## NUP205 Nucleoporin 205, Chlorocebus sabaeus [A0A0D9R9N9]

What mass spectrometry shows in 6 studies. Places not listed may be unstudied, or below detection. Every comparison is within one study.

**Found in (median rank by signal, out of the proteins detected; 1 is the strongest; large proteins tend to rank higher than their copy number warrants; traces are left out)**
  Vero E6 cells (Chlorocebus sabaeus with Severe acute respiratory syndrome coronavirus 2) — #690 of 4300 (4 studies, 650 to 1700)
  Vero E6 cells — #850 of 5100 (2 studies, 690 to 1000)
  COS-7 cells — #1400 of 7900 (1 study)

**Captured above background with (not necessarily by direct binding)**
  anti-GFP pull-downs from transfected COS7 cells; GFP-Rac1 Q61L pull-down vs GFP alone: quantified only in Rac1 Q61L (n=3)
  anti-GFP pull-downs from transfected COS7 cells; GFP-Rac1 P29S/Q61L pull-down vs GFP alone: quantified only in Rac1 P29S/Q61L (n=3)